## Protein EXORDIUM (VIT_18s0001g06150) in Vitis vinifera

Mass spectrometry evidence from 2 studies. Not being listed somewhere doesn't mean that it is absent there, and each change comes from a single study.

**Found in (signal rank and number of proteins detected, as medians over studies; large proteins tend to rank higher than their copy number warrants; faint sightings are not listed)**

• leaf petiole  rank 1200 of 3900 (1 study)
• berry mesocarp  rank 900 of 1400 (1 study)
• leaf petiole (Vitis vinifera with Grapevine red blotch virus)  rank 1600 of 4000 (1 study)